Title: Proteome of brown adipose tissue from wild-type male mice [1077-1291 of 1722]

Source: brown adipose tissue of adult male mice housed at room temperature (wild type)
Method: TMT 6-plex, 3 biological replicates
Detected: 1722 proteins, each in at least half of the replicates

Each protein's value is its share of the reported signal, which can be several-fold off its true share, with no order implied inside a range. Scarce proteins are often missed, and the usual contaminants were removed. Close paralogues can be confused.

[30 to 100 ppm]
gene_name	accession	protein_name
Abcb7	Q61102	Iron-sulfur clusters transporter ABCB7, mitochondrial
Abhd10	Q6PE15	Palmitoyl-protein thioesterase ABHD10, mitochondrial
Abhd11	Q8K4F5	sn-1-specific diacylglycerol lipase ABHD11
Abhd12	Q99LR1	Lysophosphatidylserine lipase ABHD12
Abhd5	Q9DBL9	1-acylglycerol-3-phosphate O-acyltransferase ABHD5
Acp1	Q9D358	Low molecular weight phosphotyrosine protein phosphatase
Actr1b	Q8R5C5	Beta-centractin
Acyp1	P56376	Acylphosphatase-1
Add1	Q9QYC0	Alpha-adducin
Add3	Q9QYB5	Gamma-adducin
Afm	O89020	Afamin
Alad	P10518	Delta-aminolevulinic acid dehydratase
Amacr	O09174	Alpha-methylacyl-CoA racemase
Anpep	P97449	Aminopeptidase N
Arcn1	Q5XJY5	Coatomer subunit delta
Arf5	P84084	ADP-ribosylation factor 5
Arf6	P62331	ADP-ribosylation factor 6
Arl6ip5	Q8R5J9	PRA1 family protein 3
Asl	Q91YI0	Argininosuccinate lyase
Aspa	Q8R3P0	Aspartoacylase
Asph	Q8BSY0	Aspartyl/asparaginyl beta-hydroxylase
Atp1a1	Q8VDN2	Sodium/potassium-transporting ATPase subunit alpha-1
Atp2b4/Atp2b1	Q6Q477	Plasma membrane calcium-transporting ATPase 4
Atp5me	Q06185	ATP synthase F(0) complex subunit e, mitochondrial
Atp6v1e1	P50518	V-type proton ATPase subunit E 1
Atp6v1g1	Q9CR51	V-type proton ATPase subunit G 1
Atpaf1	Q811I0	ATP synthase mitochondrial F1 complex assembly factor 1
Bag3	Q9JLV1	BAG family molecular chaperone regulator 3
Bcs1l	Q9CZP5	Mitochondrial chaperone BCS1
Bin1	O08539	Myc box-dependent-interacting protein 1
Btf3	Q64152	Transcription factor BTF3
C4b	P01029	Complement C4-B
Cand1	Q6ZQ38	Cullin-associated NEDD8-dissociated protein 1
Capza1	P47753	F-actin-capping protein subunit alpha-1
Cdh5	P55284	Cadherin-5
Cfi	Q61129	Complement factor I
Cfl2	P45591	Cofilin-2
Chmp4b	Q9D8B3	Charged multivesicular body protein 4b
Chp1	P61022	Calcineurin B homologous protein 1
Cisd2	Q9CQB5	CDGSH iron-sulfur domain-containing protein 2
Clic1	Q9Z1Q5	Chloride intracellular channel protein 1
Clpb	Q60649	Mitochondrial disaggregase
Clpx	Q9JHS4	ATP-dependent clpX-like chaperone, mitochondrial
Cnpy2	Q9QXT0	Protein canopy homolog 2
Col15a1	O35206	Collagen alpha-1(XV) chain
Copb1	Q9JIF7	Coatomer subunit beta
Cops2	P61202	COP9 signalosome complex subunit 2
Copz1	P61924	Coatomer subunit zeta-1
Coq5	Q9CXI0	2-methoxy-6-polyprenyl-1,4-benzoquinol methylase, mitochondrial
Cpne3	Q8BT60	Copine-3
Crip2	Q9DCT8	Cysteine-rich protein 2
Cse1l	Q9ERK4	Exportin-2
Cstb	Q62426	Cystatin-B
Cul4a	Q3TCH7	Cullin-4A
Cyfip1/Cyfip2	Q7TMB8	Cytoplasmic FMR1-interacting protein 1
Dctn2	Q99KJ8	Dynactin subunit 2
Ddhd2	Q80Y98	Triacylglycerol hydrolase DDHD2
Dhodh	O35435	Dihydroorotate dehydrogenase (quinone), mitochondrial
Dhx15	O35286	ATP-dependent RNA helicase DHX15
Dhx9	O70133	ATP-dependent RNA helicase A
Dkc1	Q9ESX5	H/ACA ribonucleoprotein complex subunit DKC1
Dmd	P11531	Dystrophin
Dnaja1	P63037	DnaJ homolog subfamily A member 1
Dnajc11	Q5U458	DnaJ homolog subfamily C member 11
Dnajc5	P60904	DnaJ homolog subfamily C member 5
Dync1i2	O88487	Cytoplasmic dynein 1 intermediate chain 2
Dync1li1	Q8R1Q8	Cytoplasmic dynein 1 light intermediate chain 1
Ecpas	Q6PDI5	Proteasome adapter and scaffold protein ECM29
Ecsit	Q9QZH6	Evolutionarily conserved signaling intermediate in Toll pathway, mitochondrial
Eif3c	Q8R1B4	Eukaryotic translation initiation factor 3 subunit C
Eif3h	Q91WK2	Eukaryotic translation initiation factor 3 subunit H
Eif3j1/Eif3j2	Q3UGC7	Eukaryotic translation initiation factor 3 subunit J-A
Eif3m	Q99JX4	Eukaryotic translation initiation factor 3 subunit M
Elavl1	P70372	ELAV-like protein 1
Eloc	P83940	Elongin-C
Ermp1	Q3UVK0	Endoplasmic reticulum metallopeptidase 1
Fars2	Q99M01	Phenylalanine--tRNA ligase, mitochondrial
Fdps	Q920E5	Farnesyl pyrophosphate synthase
Fech	P22315	Ferrochelatase, mitochondrial
Fitm2	P59266	Acyl-coenzyme A diphosphatase FITM2
Flnb	Q80X90	Filamin-B
G3bp2	P97379	Ras GTPase-activating protein-binding protein 2
Ganab	Q8BHN3	Neutral alpha-glucosidase AB
Gars1	Q9CZD3	Glycine--tRNA ligase
Gbp2	Q9Z0E6	Guanylate-binding protein 2
Gnao1	P18872	Guanine nucleotide-binding protein G(o) subunit alpha
Gpam	Q61586	Glycerol-3-phosphate acyltransferase 1, mitochondrial
H2-D1	P01899	H-2 class I histocompatibility antigen, D-B alpha chain
H6pd	Q8CFX1	GDH/6PGL endoplasmic bifunctional protein
Hdlbp	Q8VDJ3	Vigilin
Hsd17b11	Q9EQ06	Estradiol 17-beta-dehydrogenase 11
Htra2	Q9JIY5	Serine protease HTRA2, mitochondrial
Iars1	Q8BU30	Isoleucine--tRNA ligase, cytoplasmic
Impa2	Q91UZ5	Inositol monophosphatase 2
Inmt	P40936	Indolethylamine N-methyltransferase
Inpp1	P49442	Inositol polyphosphate 1-phosphatase
Itih1	Q61702	Inter-alpha-trypsin inhibitor heavy chain H1
Kctd12	Q6WVG3	BTB/POZ domain-containing protein KCTD12
Kif5b/Kif5c/Kif5a	Q61768	Kinesin-1 heavy chain
L2hgdh	Q91YP0	L-2-hydroxyglutarate dehydrogenase, mitochondrial
Lactb2	Q99KR3	Endoribonuclease LACTB2
Lars1	Q8BMJ2	Leucine--tRNA ligase, cytoplasmic
Lasp1	Q61792	LIM and SH3 domain protein 1
Lgmn	O89017	Legumain
Lipt2	Q9D009	Octanoyl-[acyl-carrier-protein]:protein N-octanoyltransferase LIPT2, mitochondrial
Lrrc59	Q922Q8	Leucine-rich repeat-containing protein 59
Lsm7	Q9CQQ8	U6 snRNA-associated Sm-like protein LSm7
Map4	P27546	Microtubule-associated protein 4
Mapk1	P63085	Mitogen-activated protein kinase 1
Mapk14	P47811	Mitogen-activated protein kinase 14
Marcks	P26645	Myristoylated alanine-rich C-kinase substrate
Mat2a	Q3THS6	S-adenosylmethionine synthase isoform type-2
Mavs	Q8VCF0	Mitochondrial antiviral-signaling protein
Mcat	Q8R3F5	Malonyl-CoA-acyl carrier protein transacylase, mitochondrial
Miga2	Q8BK03	Mitoguardin 2
Mme	Q61391	Neprilysin
Mrpl39	Q9JKF7	Large ribosomal subunit protein mL39
Mrps17	Q9CQE3	Small ribosomal subunit protein uS17m
Mrps22	Q9CXW2	Small ribosomal subunit protein mS22
Mrps5	Q99N87	Small ribosomal subunit protein uS5m
Msi2/Msi1	Q920Q6	RNA-binding protein Musashi homolog 2
Mtap	Q9CQ65	S-methyl-5'-thioadenosine phosphorylase
Mtco1	P00397	Cytochrome c oxidase subunit 1
Mtfr1l	Q9CWE0	Mitochondrial fission regulator 1-like
Myom1	Q62234	Myomesin-1
Nars1	Q8BP47	Asparagine--tRNA ligase, cytoplasmic
Ndrg1	Q62433	Protein NDRG1
Ndufaf3	Q9JKL4	NADH dehydrogenase [ubiquinone] 1 alpha subcomplex assembly factor 3
Ndufv3	Q8BK30	NADH dehydrogenase [ubiquinone] flavoprotein 3, mitochondrial
Nfs1	Q9Z1J3	Cysteine desulfurase
Nherf2	Q9JHL1	Na(+)/H(+) exchange regulatory cofactor NHE-RF2
Nit1	Q8VDK1	Deaminated glutathione amidase
Nsdhl	Q9R1J0	Sterol-4-alpha-carboxylate 3-dehydrogenase, decarboxylating
Nudt5	Q9JKX6	ADP-sugar pyrophosphatase
Nudt7	Q99P30	Peroxisomal coenzyme A diphosphatase NUDT7
Ociad1	Q9CRD0	OCIA domain-containing protein 1
Osbp	Q3B7Z2	Oxysterol-binding protein 1
P03987	P03987	Ig gamma-3 chain C region
Parl	Q5XJY4	Presenilin-associated rhomboid-like protein, mitochondrial
Parva	Q9EPC1	Alpha-parvin
Pcmt1	P23506	Protein-L-isoaspartate(D-aspartate) O-methyltransferase
Pdcd5	P56812	Programmed cell death protein 5
Pgp	Q8CHP8	Glycerol-3-phosphate phosphatase
Pitpnb	P53811	Phosphatidylinositol transfer protein beta isoform
Plcd1	Q8R3B1	1-phosphatidylinositol 4,5-bisphosphate phosphodiesterase delta-1
Podxl	Q9R0M4	Podocalyxin
Pon2	Q62086	Serum paraoxonase/arylesterase 2
Ppp1r7	Q3UM45	Protein phosphatase 1 regulatory subunit 7
Ppp5c	Q60676	Serine/threonine-protein phosphatase 5
Prpf8	Q99PV0	Pre-mRNA-processing-splicing factor 8
Psma3	O70435	Proteasome subunit alpha type-3
Psmd12	Q9D8W5	26S proteasome non-ATPase regulatory subunit 12
Psmd8	Q9CX56	26S proteasome non-ATPase regulatory subunit 8
Rab5b	P61021	Ras-related protein Rab-5B
Rala	P63321	Ras-related protein Ral-A
Rbbp9	O88851	Serine hydrolase RBBP9
Retsat	Q64FW2	All-trans-retinol 13,14-reductase
Rnpep	Q8VCT3	Aminopeptidase B
Rpl21	O09167	Large ribosomal subunit protein eL21
Rpl31	P62900	Large ribosomal subunit protein eL31
Rpl32	P62911	Large ribosomal subunit protein eL32
Rpl35	Q6ZWV7	Large ribosomal subunit protein uL29
Rpl36	P47964	Large ribosomal subunit protein eL36
Rps12	P63323	Small ribosomal subunit protein eS12
Rps15	P62843	Small ribosomal subunit protein uS19
Rps25	P62852	Small ribosomal subunit protein eS25
Rtn2	O70622	Reticulon-2
Rtn3	Q9ES97	Reticulon-3
RTRAF	Q9CQE8	RNA transcription, translation and transport factor protein
Ryr1	E9PZQ0	Ryanodine receptor 1
Sae1	Q9R1T2	SUMO-activating enzyme subunit 1
Scarb2	O35114	Lysosome membrane protein 2
Scfd1	Q8BRF7	Sec1 family domain-containing protein 1
Scrn3	Q3TMH2	Secernin-3
Sec22b	O08547	Vesicle-trafficking protein SEC22b
Sec31a	Q3UPL0	Protein transport protein Sec31A
Sec61a1	P61620	Protein transport protein Sec61 subunit alpha isoform 1
Serhl	Q9EPB5	Serine hydrolase-like protein
Serpina3n	Q91WP6	Serine protease inhibitor A3N
Serpinc1	P32261	Antithrombin-III
Set	Q9EQU5	Protein SET
Sgcd	P82347	Delta-sarcoglycan
Sh3bgrl	Q9JJU8	Adapter Sh3bgrl
Sirt2	Q8VDQ8	NAD-dependent protein deacetylase sirtuin-2
Slc25a10	Q9QZD8	Mitochondrial dicarboxylate carrier
Slc4a4	O88343	Electrogenic sodium bicarbonate cotransporter 1
Snd1	Q78PY7	Staphylococcal nuclease domain-containing protein 1
Snrpd3	P62320	Small nuclear ribonucleoprotein Sm D3
Snx1	Q9WV80	Sorting nexin-1
Spcs2	Q9CYN2	Signal peptidase complex subunit 2
Spta1	P08032	Spectrin alpha chain, erythrocytic 1
Stat5a/Stat5b	P42230	Signal transducer and activator of transcription 5A
Stim1	P70302	Stromal interaction molecule 1
Sub1	P11031	Activated RNA polymerase II transcriptional coactivator p15
Supv3l1	Q80YD1	ATP-dependent RNA helicase SUPV3L1, mitochondrial
Timm23	Q9WTQ8	Mitochondrial import inner membrane translocase subunit Tim23
Tmem11	Q8BK08	Transmembrane protein 11, mitochondrial
Tmem120a	Q8C1E7	Transmembrane protein 120A
Tmem205	Q91XE8	Transmembrane protein 205
Tmod3	Q9JHJ0	Tropomodulin-3
Tmx1	Q8VBT0	Thioredoxin-related transmembrane protein 1
Tor1aip1	Q921T2	Torsin-1A-interacting protein 1
Tpd52l2	Q9CYZ2	Tumor protein D54
Tppp	Q7TQD2	Tubulin polymerization-promoting protein
Tra2b	P62996	Transformer-2 protein homolog beta
Txndc12	Q9CQU0	Thioredoxin domain-containing protein 12
Uap1	Q91YN5	UDP-N-acetylhexosamine pyrophosphorylase
Ube2l3	P68037	Ubiquitin-conjugating enzyme E2 L3
Uqcc2	Q9CQY6	Ubiquinol-cytochrome c reductase complex assembly factor 2
Urod	P70697	Uroporphyrinogen decarboxylase
Usp15	Q8R5H1	Ubiquitin carboxyl-terminal hydrolase 15
Usp48	Q3V0C5	Ubiquitin carboxyl-terminal hydrolase 48
Vamp3	P63024	Vesicle-associated membrane protein 3
Yars1	Q91WQ3	Tyrosine--tRNA ligase, cytoplasmic
Ybx1	P62960	Y-box-binding protein 1